== ACAD11 (Acyl-CoA dehydrogenase family member 11), Sus scrofa ==

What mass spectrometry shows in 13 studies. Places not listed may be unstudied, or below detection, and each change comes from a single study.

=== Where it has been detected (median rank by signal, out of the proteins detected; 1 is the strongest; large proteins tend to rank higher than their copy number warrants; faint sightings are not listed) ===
- kidney	rank 540 of 3300 (1 study)
- liver	rank 710 of 3700 (2 studies, 430 to 1000)
- anterior pituitary cells	rank 1300 of 6400 (1 study)
- left atrium	rank 2300 of 5200 (1 study)
- duodenum	rank 2000 of 3500 (1 study)
- right ventricle	rank 2400 of 5000 (1 study)
- right atrium	rank 2500 of 5200 (1 study)
- left ventricle	rank 2500 of 5000 (1 study)
- pancreas	rank 3300 of 6500 (2 studies, 3200 to 3300)
- pancreatic ductal organoids	rank 4000 of 8300 (1 study)
- cerebral cortex	rank 3100 of 4600 (1 study)
- endometrium	rank 3300 of 5100 (1 study)
- lung	rank 3700 of 6100 (1 study)
- caudate nucleus	rank 3400 of 5100 (1 study)

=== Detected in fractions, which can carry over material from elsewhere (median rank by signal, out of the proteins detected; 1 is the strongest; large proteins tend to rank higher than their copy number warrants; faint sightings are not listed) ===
- liver, microsomes	rank 380 of 1600 (1 study)

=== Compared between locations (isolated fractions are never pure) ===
- gastrointestinal mucus of adult pig; jejunum vs proximal colon: 1.4× higher (n=3)